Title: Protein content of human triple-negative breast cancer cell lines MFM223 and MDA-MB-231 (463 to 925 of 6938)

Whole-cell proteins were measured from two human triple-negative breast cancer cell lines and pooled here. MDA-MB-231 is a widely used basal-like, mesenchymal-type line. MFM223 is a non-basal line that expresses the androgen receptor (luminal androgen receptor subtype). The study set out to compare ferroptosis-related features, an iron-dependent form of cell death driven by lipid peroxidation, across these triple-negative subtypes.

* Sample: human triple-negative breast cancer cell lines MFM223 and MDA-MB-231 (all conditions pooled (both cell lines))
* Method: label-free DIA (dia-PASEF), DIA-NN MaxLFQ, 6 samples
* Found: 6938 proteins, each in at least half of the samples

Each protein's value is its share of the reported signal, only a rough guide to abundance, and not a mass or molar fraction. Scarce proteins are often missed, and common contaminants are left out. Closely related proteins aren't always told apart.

SNRPA1 (U2 small nuclear ribonucleoprotein A'): 350 ppm; SPTBN1 (Spectrin beta chain, non-erythrocytic 1): 350 ppm; MYG1 (MYG1 exonuclease): 350 ppm; PRDX5 (Peroxiredoxin-5, mitochondrial): 350 ppm; TFAM (Transcription factor A, mitochondrial): 350 ppm; RPL5 (Large ribosomal subunit protein uL18): 350 ppm; ATP13A1 (Endoplasmic reticulum transmembrane helix translocase): 350 ppm; RTCB (RNA-splicing ligase RtcB homolog): 350 ppm; BCAM (Basal cell adhesion molecule): 350 ppm; ATP5F1C (ATP synthase F(1) complex subunit gamma, mitochondrial): 350 ppm; PSMC6 (26S proteasome regulatory subunit 10B): 340 ppm; RAB27B (Ras-related protein Rab-27B): 340 ppm; PPP3CA (Protein phosphatase 3 catalytic subunit alpha): 340 ppm; CRYM (Ketimine reductase mu-crystallin): 340 ppm, found in 3 of 6; AP2B1 (AP-2 complex subunit beta): 340 ppm; GCN1 (Stalled ribosome sensor GCN1): 340 ppm; ETF1 (Eukaryotic peptide chain release factor subunit 1): 340 ppm; PCNA (Proliferating cell nuclear antigen): 340 ppm; RSL1D1 (Ribosomal L1 domain-containing protein 1): 340 ppm.
PPA1 (Inorganic pyrophosphatase): 340 ppm; DHX15 (ATP-dependent RNA helicase DHX15): 340 ppm; EIF5B (Eukaryotic translation initiation factor 5B): 340 ppm; HDAC1 (Histone deacetylase 1): 340 ppm; PNP (Purine nucleoside phosphorylase): 340 ppm; MBOAT7 (Membrane-bound acylglycerophosphatidylinositol O-acyltransferase MBOAT7): 340 ppm; TMED9 (Transmembrane emp24 domain-containing protein 9): 340 ppm; RPL12 (Large ribosomal subunit protein uL11): 340 ppm; PODXL (Podocalyxin): 340 ppm; CAPN2 (Calpain-2 catalytic subunit): 340 ppm; IMPDH2 (Inosine-5'-monophosphate dehydrogenase 2): 330 ppm; IPO7 (Importin-7): 330 ppm; HNRNPDL (Heterogeneous nuclear ribonucleoprotein D-like): 330 ppm; FAM98B (Protein FAM98B): 330 ppm; NSUN2 (RNA cytosine C(5)-methyltransferase NSUN2): 330 ppm; HARS2 (Histidine--tRNA ligase, mitochondrial): 330 ppm; SEC23A (Protein transport protein Sec23A): 330 ppm; PRDX4 (Peroxiredoxin-4): 330 ppm; MARCKSL1 (MARCKS-related protein): 330 ppm.
UBE2E2 (Ubiquitin-conjugating enzyme E2 E2): 330 ppm; PGP (Glycerol-3-phosphate phosphatase): 320 ppm; EIF4H (Eukaryotic translation initiation factor 4H): 320 ppm; CS (Citrate synthase, mitochondrial): 320 ppm; ALYREF (THO complex subunit 4): 320 ppm; ATOX1 (Copper transport protein ATOX1): 320 ppm; CD63 (CD63 antigen): 320 ppm; ATP5PO (ATP synthase peripheral stalk subunit OSCP, mitochondrial): 320 ppm; UBE2L3 (Ubiquitin-conjugating enzyme E2 L3): 320 ppm; COLGALT1 (Procollagen galactosyltransferase 1): 320 ppm; PRDX2 (Peroxiredoxin-2): 320 ppm; HPRT1 (Hypoxanthine-guanine phosphoribosyltransferase): 320 ppm; EIF3L (Eukaryotic translation initiation factor 3 subunit L): 320 ppm; CARHSP1 (Calcium-regulated heat-stable protein 1): 320 ppm; ABCF1 (ATP-binding cassette sub-family F member 1): 320 ppm; RBM14 (RNA-binding protein 14): 320 ppm; FXR2 (RNA-binding protein FXR2): 320 ppm; ANXA7 (Annexin A7): 320 ppm; SNRNP70 (U1 small nuclear ribonucleoprotein 70 kDa): 320 ppm.
RCC1 (Regulator of chromosome condensation): 320 ppm; DUT (Deoxyuridine 5'-triphosphate nucleotidohydrolase, mitochondrial): 310 ppm; HDLBP (Vigilin): 310 ppm; HNRNPUL2 (Heterogeneous nuclear ribonucleoprotein U-like protein 2): 310 ppm; SRRM2 (Serine/arginine repetitive matrix protein 2): 310 ppm; HARS1 (Histidine--tRNA ligase, cytoplasmic): 310 ppm; VTA1 (Vacuolar protein sorting-associated protein VTA1 homolog): 310 ppm; TKT (Transketolase): 310 ppm; DNMBP (Dynamin-binding protein): 310 ppm; SEC31A (Protein transport protein Sec31A): 310 ppm; SERPINH1 (Serpin H1): 310 ppm; ARPC2 (Actin-related protein 2/3 complex subunit 2): 300 ppm; MACROH2A1 (Core histone macro-H2A.1): 300 ppm; PSMD1 (26S proteasome non-ATPase regulatory subunit 1): 300 ppm; HSPH1 (Heat shock protein 105 kDa): 300 ppm; EIF2S2 (Eukaryotic translation initiation factor 2 subunit 2): 300 ppm; SDHA (Succinate dehydrogenase [ubiquinone] flavoprotein subunit, mitochondrial): 300 ppm; AHSA1 (Activator of 90 kDa heat shock protein ATPase homolog 1): 300 ppm; DPYSL2 (Dihydropyrimidinase-related protein 2): 300 ppm.
YARS1 (Tyrosine--tRNA ligase, cytoplasmic): 300 ppm; RNPEP (Aminopeptidase B): 300 ppm; VAPA (Vesicle-associated membrane protein-associated protein A): 300 ppm; CTNNA1 (Catenin alpha-1): 300 ppm; PSMD4 (26S proteasome non-ATPase regulatory subunit 4): 300 ppm; NNT (NAD(P) transhydrogenase, mitochondrial): 300 ppm; GOT1 (Aspartate aminotransferase, cytoplasmic): 300 ppm; SF3B1 (Splicing factor 3B subunit 1): 300 ppm; ABCE1 (ATP-binding cassette sub-family E member 1): 290 ppm; UPF1 (Regulator of nonsense transcripts 1): 290 ppm; BSG (Basigin): 290 ppm; FLNC (Filamin-C): 290 ppm, found in 5 of 6; PNN (Pinin): 290 ppm; CLIC4 (Chloride intracellular channel protein 4): 290 ppm; IPO5 (Importin-5): 290 ppm; PFDN1 (Prefoldin subunit 1): 290 ppm; RANGAP1 (Ran GTPase-activating protein 1): 290 ppm; PYGB (Glycogen phosphorylase, brain form): 290 ppm; RRM2 (Ribonucleoside-diphosphate reductase subunit M2): 290 ppm.
NIBAN2 (Protein Niban 2): 290 ppm; SPTAN1 (Spectrin alpha chain, non-erythrocytic 1): 290 ppm; GSPT2 (Eukaryotic peptide chain release factor GTP-binding subunit ERF3B): 280 ppm; CYB5R3 (NADH-cytochrome b5 reductase 3): 280 ppm; TGM2 (Protein-glutamine gamma-glutamyltransferase 2): 280 ppm; TMED2 (Transmembrane emp24 domain-containing protein 2): 280 ppm; U2AF2 (Splicing factor U2AF 65 kDa subunit): 280 ppm; RPS12 (Small ribosomal subunit protein eS12): 280 ppm; RBBP7 (Histone-binding protein RBBP7): 280 ppm; SLIRP (SRA stem-loop-interacting RNA-binding protein, mitochondrial): 280 ppm; TMEM11 (Transmembrane protein 11, mitochondrial): 280 ppm; AK1 (Adenylate kinase isoenzyme 1): 280 ppm; PCMT1 (Protein-L-isoaspartate(D-aspartate) O-methyltransferase): 280 ppm; CPNE3 (Copine-3): 280 ppm; FBP1 (Fructose-1,6-bisphosphatase 1): 280 ppm; HADH (Hydroxyacyl-coenzyme A dehydrogenase, mitochondrial): 280 ppm; S100A14 (Protein S100-A14): 280 ppm, found in 3 of 6; GANAB (Neutral alpha-glucosidase AB): 270 ppm; CTPS1 (CTP synthase 1): 270 ppm.
PHGDH (D-3-phosphoglycerate dehydrogenase): 270 ppm; HNRNPH3 (Heterogeneous nuclear ribonucleoprotein H3): 270 ppm; CTTN (Src substrate cortactin): 270 ppm; MMP14 (Matrix metalloproteinase-14): 270 ppm, found in 3 of 6; EIF5 (Eukaryotic translation initiation factor 5): 270 ppm; ATAD3A (ATPase family AAA domain-containing protein 3A): 270 ppm; PRKDC (DNA-dependent protein kinase catalytic subunit): 270 ppm; CD82 (CD82 antigen): 270 ppm; SEC24C (Protein transport protein Sec24C): 270 ppm; RANBP1 (Ran-specific GTPase-activating protein): 270 ppm; TXNL1 (Thioredoxin-like protein 1): 270 ppm; USP14 (Ubiquitin carboxyl-terminal hydrolase 14): 270 ppm; ADSS2 (Adenylosuccinate synthetase isozyme 2): 270 ppm; YAP1 (Transcriptional coactivator YAP1): 270 ppm; LRRC40 (Leucine-rich repeat-containing protein 40): 270 ppm; VPS35 (Vacuolar protein sorting-associated protein 35): 260 ppm; VDAC3 (Non-selective voltage-gated ion channel VDAC3): 260 ppm; PGRMC2 (Membrane-associated progesterone receptor component 2): 260 ppm; ATP5ME (ATP synthase F(0) complex subunit e, mitochondrial): 260 ppm.
CNDP2 (Cytosolic non-specific dipeptidase): 260 ppm; PAK2 (Serine/threonine-protein kinase PAK 2): 260 ppm; ITGA3 (Integrin alpha-3): 260 ppm; TOP1 (DNA topoisomerase 1): 260 ppm; RPN1 (Dolichyl-diphosphooligosaccharide--protein glycosyltransferase subunit 1): 260 ppm; EDF1 (Endothelial differentiation-related factor 1): 260 ppm; EIF3CL/EIF3C (Eukaryotic translation initiation factor 3 subunit C-like protein): 260 ppm; SAMHD1 (Deoxynucleoside triphosphate triphosphohydrolase SAMHD1): 260 ppm; RAB2A (Ras-related protein Rab-2A): 260 ppm; PRKAR2A (cAMP-dependent protein kinase type II-alpha regulatory subunit): 260 ppm; TOMM40 (Mitochondrial import receptor subunit TOM40 homolog): 260 ppm; FDPS (Farnesyl pyrophosphate synthase): 260 ppm; SEC61A1 (Protein transport protein Sec61 subunit alpha isoform 1): 260 ppm; PSMF1 (Proteasome inhibitor PI31 subunit): 260 ppm; OTUB1 (Ubiquitin thioesterase OTUB1): 260 ppm; TPR (Nucleoprotein TPR): 260 ppm; PSMD6 (26S proteasome non-ATPase regulatory subunit 6): 260 ppm; XPO1 (Exportin-1): 260 ppm; HADHB (Trifunctional enzyme subunit beta, mitochondrial): 260 ppm.
DYNC1I2 (Cytoplasmic dynein 1 intermediate chain 2): 260 ppm; MAGOH/MAGOHB (Protein mago nashi homolog): 260 ppm; TRAP1 (Heat shock protein 75 kDa, mitochondrial): 260 ppm; HADHA (Trifunctional enzyme subunit alpha, mitochondrial): 260 ppm; GART (Trifunctional purine biosynthetic protein adenosine-3): 250 ppm; GLUD1 (Glutamate dehydrogenase 1, mitochondrial): 250 ppm; DNASE2 (Deoxyribonuclease-2-alpha): 250 ppm; DTYMK (Thymidylate kinase): 250 ppm; RPS6KA3 (Ribosomal protein S6 kinase alpha-3): 250 ppm; AIP (AH receptor-interacting protein): 250 ppm; NUDT5 (ADP-sugar pyrophosphatase): 250 ppm; SRP9 (Signal recognition particle 9 kDa protein): 250 ppm; SLC1A5 (Neutral amino acid transporter B(0)): 250 ppm; TM9SF3 (Transmembrane 9 superfamily member 3): 250 ppm; EPB41L2 (Band 4.1-like protein 2): 250 ppm; ATIC (Bifunctional purine biosynthesis protein ATIC): 250 ppm; PPA2 (Inorganic pyrophosphatase 2, mitochondrial): 250 ppm; CDR2 (Cerebellar degeneration-related protein 2): 250 ppm; CKMT1A (Creatine kinase U-type, mitochondrial): 250 ppm, found in 3 of 6.
ANXA3 (Annexin A3): 250 ppm; SH3BGRL (Adapter SH3BGRL): 240 ppm; RAB21 (Ras-related protein Rab-21): 240 ppm; HNRNPUL1 (Heterogeneous nuclear ribonucleoprotein U-like protein 1): 240 ppm; SRI (Sorcin): 240 ppm; BUB3 (Mitotic checkpoint protein BUB3): 240 ppm; HEBP1 (Heme-binding protein 1): 240 ppm; DDX6 (Probable ATP-dependent RNA helicase DDX6): 240 ppm; EPHX1 (Epoxide hydrolase 1): 240 ppm; CTSB (Cathepsin B): 240 ppm; OLA1 (Obg-like ATPase 1): 240 ppm; RUVBL1 (RuvB-like 1): 240 ppm; DNM2 (Dynamin-2): 240 ppm; ACLY (ATP-citrate synthase): 240 ppm; NAA15 (N-alpha-acetyltransferase 15, NatA auxiliary subunit): 240 ppm; PSMD3 (26S proteasome non-ATPase regulatory subunit 3): 240 ppm; BAG6 (Large proline-rich protein BAG6): 240 ppm; SLC12A2 (Solute carrier family 12 member 2): 240 ppm; HUWE1 (E3 ubiquitin-protein ligase HUWE1): 240 ppm.
TUBA4A (Tubulin alpha-4A chain): 240 ppm; ARL8B (ADP-ribosylation factor-like protein 8B): 240 ppm; COPB2 (Coatomer subunit beta'): 240 ppm; TRIR (Telomerase RNA component interacting RNase): 240 ppm; HSP90AA4P (Putative heat shock protein HSP 90-alpha A4): 240 ppm; ADAM10 (Disintegrin and metalloproteinase domain-containing protein 10): 230 ppm; RPL26 (Large ribosomal subunit protein uL24): 230 ppm; PRMT1 (Protein arginine N-methyltransferase 1): 230 ppm; LSM8 (U6 snRNA-associated Sm-like protein LSm8): 230 ppm; IARS1 (Isoleucine--tRNA ligase, cytoplasmic): 230 ppm; DDB1 (DNA damage-binding protein 1): 230 ppm; PAFAH1B1 (Platelet-activating factor acetylhydrolase IB subunit beta): 230 ppm; SYNGR2 (Synaptogyrin-2): 230 ppm; ERP44 (Endoplasmic reticulum resident protein 44): 230 ppm; HLA-B (HLA class I histocompatibility antigen, B alpha chain): 230 ppm; DDX1 (ATP-dependent RNA helicase DDX1): 230 ppm; PGM1 (Phosphoglucomutase-1): 230 ppm; PLD3 (5'-3' exonuclease PLD3): 230 ppm; CHCHD3 (MICOS complex subunit MIC19): 230 ppm.
HNRNPH1 (Heterogeneous nuclear ribonucleoprotein H): 230 ppm; TM9SF2 (Transmembrane 9 superfamily member 2): 230 ppm; ACTL6A (Actin-like protein 6A): 230 ppm; PPP1CB (Serine/threonine-protein phosphatase PP1-beta catalytic subunit): 230 ppm; PRDX3 (Thioredoxin-dependent peroxide reductase, mitochondrial): 230 ppm; NPEPPS (Puromycin-sensitive aminopeptidase): 230 ppm; PSMC5 (26S proteasome regulatory subunit 8): 230 ppm; MRPL12 (Large ribosomal subunit protein bL12m): 230 ppm; ANXA4 (Annexin A4): 230 ppm; H1-10 (Histone H1.10): 230 ppm; PRPF19 (Pre-mRNA-processing factor 19): 230 ppm; S100A2 (Protein S100-A2): 230 ppm; TOP2A (DNA topoisomerase 2-alpha): 230 ppm; EMD (Emerin): 230 ppm; PDCD10 (Programmed cell death protein 10): 230 ppm; PDLIM1 (PDZ and LIM domain protein 1): 230 ppm; PDLIM7 (PDZ and LIM domain protein 7): 230 ppm; PDHA1 (Pyruvate dehydrogenase E1 component subunit alpha, somatic form, mitochondrial): 230 ppm; SF3B3 (Splicing factor 3B subunit 3): 230 ppm.
STRBP (Spermatid perinuclear RNA-binding protein): 220 ppm; DLD (Dihydrolipoyl dehydrogenase, mitochondrial): 220 ppm; ACSL3 (Fatty acid CoA ligase Acsl3): 220 ppm; UAP1 (UDP-N-acetylhexosamine pyrophosphorylase): 220 ppm; MCTS1 (Malignant T-cell-amplified sequence 1): 220 ppm; DNAJB11 (DnaJ homolog subfamily B member 11): 220 ppm; SNRNP200 (U5 small nuclear ribonucleoprotein 200 kDa helicase): 220 ppm; NASP (Nuclear autoantigenic sperm protein): 220 ppm; DMXL1 (DmX-like protein 1): 220 ppm; TRIM25 (E3 ubiquitin/ISG15 ligase TRIM25): 220 ppm; CYC1 (Cytochrome c1, heme protein, mitochondrial): 220 ppm; MYO1C (Unconventional myosin-Ic): 220 ppm; ALDH18A1 (Delta-1-pyrroline-5-carboxylate synthase): 220 ppm; USP9X (Ubiquitin carboxyl-terminal hydrolase 9X): 220 ppm; NOP58 (Nucleolar protein 58): 220 ppm; THRAP3 (Thyroid hormone receptor-associated protein 3): 220 ppm; RARS1 (Arginine--tRNA ligase, cytoplasmic): 220 ppm; RPL35A (Large ribosomal subunit protein eL33): 220 ppm; EPRS1 (Bifunctional glutamate/proline--tRNA ligase): 220 ppm.
ATP5PD (ATP synthase peripheral stalk subunit d, mitochondrial): 220 ppm; EIF3D (Eukaryotic translation initiation factor 3 subunit D): 220 ppm; NSFL1C (NSFL1 cofactor p47): 220 ppm; NDUFB10 (NADH dehydrogenase [ubiquinone] 1 beta subcomplex subunit 10): 220 ppm; HMGN1 (Non-histone chromosomal protein HMG-14): 220 ppm; LMAN1 (Protein ERGIC-53): 220 ppm; GSR (Glutathione reductase, mitochondrial): 220 ppm; NAA50 (N-alpha-acetyltransferase 50): 220 ppm; CAPRIN1 (Caprin-1): 220 ppm; NOP56 (Nucleolar protein 56): 220 ppm; UBL5 (Ubiquitin-like protein 5): 210 ppm; CAPN1 (Calpain-1 catalytic subunit): 210 ppm; ALDH9A1 (4-trimethylaminobutyraldehyde dehydrogenase): 210 ppm; GLOD4 (Glyoxalase domain-containing protein 4): 210 ppm; YWHAH (14-3-3 protein eta): 210 ppm; GET3 (ATPase GET3): 210 ppm; PSMD5 (26S proteasome non-ATPase regulatory subunit 5): 210 ppm; RBBP4 (Histone-binding protein RBBP4): 210 ppm; PRKAR1A (cAMP-dependent protein kinase type I-alpha regulatory subunit): 210 ppm.
APEX1 (DNA repair nuclease/redox regulator APEX1): 210 ppm; LETM1 (Mitochondrial proton/calcium exchanger protein): 210 ppm; EIF4G2 (Eukaryotic translation initiation factor 4 gamma 2): 210 ppm; SUGT1 (Protein SGT1 homolog): 210 ppm; ATP1B1 (Sodium/potassium-transporting ATPase subunit beta-1): 210 ppm; PCBD1 (Pterin-4-alpha-carbinolamine dehydratase): 210 ppm; UBE2K (Ubiquitin-conjugating enzyme E2 K): 210 ppm; GRPEL1 (GrpE protein homolog 1, mitochondrial): 210 ppm; OCIAD1 (OCIA domain-containing protein 1): 210 ppm; SQOR (Sulfide:quinone oxidoreductase, mitochondrial): 210 ppm; EIF3A (Eukaryotic translation initiation factor 3 subunit A): 210 ppm; COX5B (Cytochrome c oxidase subunit 5B, mitochondrial): 210 ppm; SMC4 (Structural maintenance of chromosomes protein 4): 210 ppm; RDH11 (Retinol dehydrogenase 11): 210 ppm; RCC2 (Protein RCC2): 210 ppm; GSTM3 (Glutathione S-transferase Mu 3): 210 ppm; ACO2 (Aconitate hydratase, mitochondrial): 210 ppm; HP1BP3 (Heterochromatin protein 1-binding protein 3): 210 ppm; IDH3A (Isocitrate dehydrogenase [NAD] subunit alpha, mitochondrial): 210 ppm.
PRMT5 (Protein arginine N-methyltransferase 5): 210 ppm; RRBP1 (Ribosome-binding protein 1): 200 ppm; ADGRE5 (Adhesion G protein-coupled receptor E5): 200 ppm; TPD52 (Tumor protein D52): 200 ppm; GSTK1 (Glutathione S-transferase kappa 1): 200 ppm; ARF6 (ADP-ribosylation factor 6): 200 ppm; OGDH (2-oxoglutarate dehydrogenase complex component E1): 200 ppm; GAPDH (Glyceraldehyde-3-phosphate dehydrogenase): 200 ppm; TES (Testin): 200 ppm; GCLM (Glutamate--cysteine ligase regulatory subunit): 200 ppm; QARS1 (Glutamine--tRNA ligase): 200 ppm; SCRN1 (Secernin-1): 200 ppm; IMMT (MICOS complex subunit MIC60): 200 ppm; PEBP1 (Phosphatidylethanolamine-binding protein 1): 200 ppm; CORO7 (Coronin-7): 200 ppm; STAU1 (Double-stranded RNA-binding protein Staufen homolog 1): 200 ppm; SRSF6 (Serine/arginine-rich splicing factor 6): 200 ppm; TIAL1 (Nucleolysin TIAR): 200 ppm; STOM (Stomatin): 200 ppm.
UNC13D (Protein unc-13 homolog D): 200 ppm; CAVIN3 (Caveolae-associated protein 3): 200 ppm, found in 3 of 6; KTN1 (Kinectin): 200 ppm; APMAP (Adipocyte plasma membrane-associated protein): 200 ppm; KPNA2 (Importin subunit alpha-1): 200 ppm; ALDH7A1 (Alpha-aminoadipic semialdehyde dehydrogenase): 200 ppm; ITM2B (Integral membrane protein 2B): 200 ppm; PDCD5 (Programmed cell death protein 5): 200 ppm; ARPC3 (Actin-related protein 2/3 complex subunit 3): 200 ppm; API5 (Apoptosis inhibitor 5): 200 ppm; SMARCA5 (SWI/SNF-related matrix-associated actin-dependent regulator of chromatin subfamily A member 5): 200 ppm; SEPTIN9 (Septin-9): 200 ppm; RAB11FIP1 (Rab11 family-interacting protein 1): 200 ppm; NCOA5 (Nuclear receptor coactivator 5): 200 ppm; SLC25A1 (Tricarboxylate transport protein, mitochondrial): 200 ppm; ARHGAP1 (Rho GTPase-activating protein 1): 200 ppm; LARP1 (La-related protein 1): 200 ppm; EIF2S3 (Eukaryotic translation initiation factor 2 subunit 3): 190 ppm; ATP6V0D1 (V-type proton ATPase subunit d 1): 190 ppm.
CHD4 (Chromodomain-helicase-DNA-binding protein 4): 190 ppm; UQCRB (Cytochrome b-c1 complex subunit 7): 190 ppm; MSH6 (DNA mismatch repair protein Msh6): 190 ppm; CRYBG1 (Beta/gamma crystallin domain-containing protein 1): 190 ppm; PFDN2 (Prefoldin subunit 2): 190 ppm; PBDC1 (Protein PBDC1): 190 ppm; PSMD9 (26S proteasome non-ATPase regulatory subunit 9): 190 ppm; ADK (Adenosine kinase): 190 ppm; SSBP1 (Single-stranded DNA-binding protein, mitochondrial): 190 ppm; CAVIN1 (Caveolae-associated protein 1): 190 ppm, found in 3 of 6; PMVK (Phosphomevalonate kinase): 190 ppm; ARL6IP1 (ADP-ribosylation factor-like protein 6-interacting protein 1): 190 ppm; ARPC1A (Actin-related protein 2/3 complex subunit 1A): 190 ppm; ME1 (NADP-dependent malic enzyme): 190 ppm; GNA11 (Guanine nucleotide-binding protein subunit alpha-11): 190 ppm; PDHB (Pyruvate dehydrogenase E1 component subunit beta, mitochondrial): 190 ppm; DIABLO (Diablo IAP-binding mitochondrial protein): 190 ppm; SYAP1 (Synapse-associated protein 1): 190 ppm; SNRNP40 (U5 small nuclear ribonucleoprotein 40 kDa protein): 190 ppm.
PARP1 (Poly [ADP-ribose] polymerase 1): 190 ppm; CDK4 (Cyclin-dependent kinase 4): 190 ppm; TFRC (Transferrin receptor protein 1): 190 ppm; TOMM34 (Mitochondrial import receptor subunit TOM34): 190 ppm; SF3A1 (Splicing factor 3A subunit 1): 190 ppm; GLRX3 (Glutaredoxin-3): 190 ppm; ACAT1 (Acetyl-CoA acetyltransferase, mitochondrial): 190 ppm; ST13P4 (Putative protein FAM10A4): 190 ppm; LUC7L2 (Putative RNA-binding protein Luc7-like 2): 190 ppm; MARS1 (Methionine--tRNA ligase, cytoplasmic): 190 ppm; UBXN1 (UBX domain-containing protein 1): 190 ppm; COPS4 (COP9 signalosome complex subunit 4): 190 ppm; PSMB7 (Proteasome subunit beta type-7): 190 ppm; CMBL (Carboxymethylenebutenolidase homolog): 190 ppm; USP5 (Ubiquitin carboxyl-terminal hydrolase 5): 190 ppm; ARMC6 (Armadillo repeat-containing protein 6): 190 ppm; NAA10 (N-alpha-acetyltransferase 10): 190 ppm; SRP54 (Signal recognition particle subunit SRP54): 190 ppm; MVP (Major vault protein): 190 ppm.
SAFB (Scaffold attachment factor B1): 190 ppm; ROCK2 (Rho-associated protein kinase 2): 190 ppm; VAT1 (Synaptic vesicle membrane protein VAT-1 homolog): 180 ppm; LBR (Delta(14)-sterol reductase LBR): 180 ppm; FAM50A (Protein FAM50A): 180 ppm; PFKM (ATP-dependent 6-phosphofructokinase, muscle type): 180 ppm; EIF4A2 (Eukaryotic initiation factor 4A-II): 180 ppm; GTF2I (General transcription factor II-I): 180 ppm; AK2 (Adenylate kinase 2, mitochondrial): 180 ppm; MCM6 (DNA replication licensing factor MCM6): 180 ppm; RRM1 (Ribonucleoside-diphosphate reductase large subunit): 180 ppm; EPB41L1 (Band 4.1-like protein 1): 180 ppm; CDCP1 (CUB domain-containing protein 1): 180 ppm; TECR (Very-long-chain enoyl-CoA reductase): 180 ppm; COX6B1 (Cytochrome c oxidase subunit 6B1): 180 ppm; POR (NADPH--cytochrome P450 reductase): 180 ppm; ATP1B3 (Sodium/potassium-transporting ATPase subunit beta-3): 180 ppm; PPP1R13L (RelA-associated inhibitor): 180 ppm; KIF5B (Kinesin-1 heavy chain): 180 ppm.
NME3 (Nucleoside diphosphate kinase 3): 180 ppm; LAMTOR1 (Ragulator complex protein LAMTOR1): 180 ppm; RPA1 (Replication protein A 70 kDa DNA-binding subunit): 180 ppm; EFTUD2 (116 kDa U5 small nuclear ribonucleoprotein component): 180 ppm; FAF2 (FAS-associated factor 2): 180 ppm; TARDBP (TAR DNA-binding protein 43): 180 ppm; MAT2A (S-adenosylmethionine synthase isoform type-2): 180 ppm; TMEM65 (Transmembrane protein 65): 180 ppm; CAST (Calpastatin): 180 ppm; ZNF207 (BUB3-interacting and GLEBS motif-containing protein ZNF207): 180 ppm; SEC23B (Protein transport protein Sec23B): 180 ppm; WARS1 (Tryptophan--tRNA ligase, cytoplasmic): 180 ppm; EIF2B1 (Translation initiation factor eIF2B subunit alpha): 180 ppm; TTLL12 (Tubulin--tyrosine ligase-like protein 12): 170 ppm; LAP3 (Cytosol aminopeptidase): 170 ppm; DNM1L (Dynamin-1-like protein): 170 ppm; TNPO1 (Transportin-1): 170 ppm; IKBIP (Inhibitor of nuclear factor kappa-B kinase-interacting protein): 170 ppm; DDX19A (ATP-dependent RNA helicase DDX19A): 170 ppm.
CKS2 (Cyclin-dependent kinases regulatory subunit 2): 170 ppm; ZMPSTE24 (CAAX prenyl protease 1 homolog): 170 ppm; RTN3 (Reticulon-3): 170 ppm; EIF3M (Eukaryotic translation initiation factor 3 subunit M): 170 ppm; BRD4 (Bromodomain-containing protein 4): 170 ppm; SRP68 (Signal recognition particle subunit SRP68): 170 ppm; HACD3 (Very-long-chain (3R)-3-hydroxyacyl-CoA dehydratase 3): 170 ppm; ITGA6 (Integrin alpha-6): 170 ppm; NOMO1 (BOS complex subunit NOMO1): 170 ppm; STRAP (Serine-threonine kinase receptor-associated protein): 170 ppm; PFKL (ATP-dependent 6-phosphofructokinase, liver type): 170 ppm; GLS (Glutaminase kidney isoform, mitochondrial): 170 ppm; U2AF1 (Splicing factor U2AF 35 kDa subunit): 170 ppm; KDSR (3-ketodihydrosphingosine reductase): 170 ppm; DSP (Desmoplakin): 170 ppm; SART3 (Spliceosome associated factor 3, U4/U6 recycling protein): 170 ppm; NPC2 (NPC intracellular cholesterol transporter 2): 170 ppm; GFPT1 (Glutamine--fructose-6-phosphate aminotransferase [isomerizing] 1): 170 ppm; SUPT16H (FACT complex subunit SPT16): 170 ppm.
DPP3 (Dipeptidyl peptidase 3): 170 ppm; STT3A (Dolichyl-diphosphooligosaccharide--protein glycosyltransferase subunit STT3A): 170 ppm; PSPC1 (Paraspeckle component 1): 170 ppm; PTPA (Serine/threonine-protein phosphatase 2A activator): 170 ppm; SRRT (Serrate RNA effector molecule homolog): 170 ppm; COX4I1 (Cytochrome c oxidase subunit 4 isoform 1, mitochondrial): 170 ppm; PPP1CC (Serine/threonine-protein phosphatase PP1-gamma catalytic subunit): 170 ppm; WDR18 (WD repeat-containing protein 18): 170 ppm; SRP14 (Signal recognition particle 14 kDa protein): 170 ppm; EIF1 (Eukaryotic translation initiation factor 1): 170 ppm; PRRC2C (Protein PRRC2C): 170 ppm; UQCRC1 (Cytochrome b-c1 complex subunit 1, mitochondrial): 170 ppm; PSMD11 (26S proteasome non-ATPase regulatory subunit 11): 170 ppm; VPS26A (Vacuolar protein sorting-associated protein 26A): 170 ppm; TCEA1 (Transcription elongation factor A protein 1): 170 ppm; ATG3 (Ubiquitin-like-conjugating enzyme ATG3): 170 ppm; PSMD12 (26S proteasome non-ATPase regulatory subunit 12): 170 ppm; PGM2 (Phosphopentomutase): 170 ppm; CLNS1A (Methylosome subunit pICln): 170 ppm.
PSME3 (Proteasome activator complex subunit 3): 170 ppm; NDFIP1 (NEDD4 family-interacting protein 1): 170 ppm; MRPS22 (Small ribosomal subunit protein mS22): 170 ppm; ALDH4A1 (Delta-1-pyrroline-5-carboxylate dehydrogenase, mitochondrial): 160 ppm; CORO1C (Coronin-1C): 160 ppm; MT-ATP6 (ATP synthase F(0) complex subunit a): 160 ppm; ALCAM (CD166 antigen): 160 ppm; CCDC6 (Coiled-coil domain-containing protein 6): 160 ppm; GTF2B (Transcription initiation factor IIB): 160 ppm; IARS2 (Isoleucine--tRNA ligase, mitochondrial): 160 ppm; STK24 (Serine/threonine-protein kinase 24): 160 ppm; TIPRL (TIP41-like protein): 160 ppm; NCLN (BOS complex subunit NCLN): 160 ppm; SRPRB (Signal recognition particle receptor subunit beta): 160 ppm; PIR (Pirin): 160 ppm; SLC25A11 (Mitochondrial 2-oxoglutarate/malate carrier protein): 160 ppm; ETFA (Electron transfer flavoprotein subunit alpha, mitochondrial): 160 ppm; DAP (Death-associated protein 1): 160 ppm; COPS3 (COP9 signalosome complex subunit 3): 160 ppm.
VAPB (Vesicle-associated membrane protein-associated protein B/C): 160 ppm; GNPDA1 (Glucosamine-6-phosphate deaminase 1): 160 ppm; LMCD1 (LIM and cysteine-rich domains protein 1): 160 ppm; SAFB2 (Scaffold attachment factor B2): 160 ppm; PRXL2A (Peroxiredoxin-like 2A): 160 ppm; FARSB (Phenylalanine--tRNA ligase beta subunit): 160 ppm; NUCB1 (Nucleobindin-1): 160 ppm.